== Arabidopsis thaliana At4g08280 (Glutaredoxin-like protein) [AT4G08280] ==

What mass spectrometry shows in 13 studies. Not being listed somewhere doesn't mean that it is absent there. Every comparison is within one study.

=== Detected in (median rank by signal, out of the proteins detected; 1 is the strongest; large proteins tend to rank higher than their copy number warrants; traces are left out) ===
- whole plant  rank 2800 of 7300 (2 studies, 2600 to 3000)
- leaf  rank 1800 of 3000 (3 studies, 1800 to 2100)
- leaf epidermis (Arabidopsis thaliana with Fusarium graminearum)  rank 2200 of 3600 (1 study)
- seedling  rank 3100 of 6000 (6 studies, 2600 to 4200)

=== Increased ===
- whole seedlings of Arabidopsis thaliana Col-0 grown 3 days in the dark; 48 h white light vs 0 h (etiolated): 1.7× (n=3)
- whole seedlings of Arabidopsis thaliana Col-0 grown 3 days in the dark; 72 h white light vs 0 h (etiolated): 1.7× (n=3)
- whole seedlings of Arabidopsis thaliana Col-0 grown 3 days in the dark; 96 h white light vs 0 h (etiolated): 1.9× (n=3)

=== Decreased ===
- Arabidopsis thaliana Col-0 plants; carbon starvation vs control with carbon: 1.9× (n=4)
- Arabidopsis thaliana plants; carbon starvation vs control with carbon, in atg5 knockout: 1.9× (n=4)
- Arabidopsis thaliana plants; carbon starvation vs control with carbon, in atg7 knockout: 1.9× (n=4)
- Arabidopsis thaliana plants; carbon starvation vs control with carbon, in atg8 nine-gene mutant: 1.6× (n=4)